## Vibrio cholerae VC_1915 (30S ribosomal protein S1)

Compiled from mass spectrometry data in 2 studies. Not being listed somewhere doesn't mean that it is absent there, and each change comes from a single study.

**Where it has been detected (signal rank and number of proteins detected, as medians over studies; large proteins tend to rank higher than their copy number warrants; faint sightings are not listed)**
  cultured cells; no. 7 of 2200 (1 study)

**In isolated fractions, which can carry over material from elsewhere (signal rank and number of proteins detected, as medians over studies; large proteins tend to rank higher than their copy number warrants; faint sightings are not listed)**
  cultured cells, membranes; no. 120 of 1700 (1 study)

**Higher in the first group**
  luxO and hapR double knockout vs luxO knockout, in Vibrio cholerae cells: 1.5x (n=4)

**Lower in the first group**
  rpoN knockout vs wild type, in Vibrio cholerae cells: 1.5x (n=4)
  luxO knockout vs wild type, in Vibrio cholerae cells: 1.5x (n=4)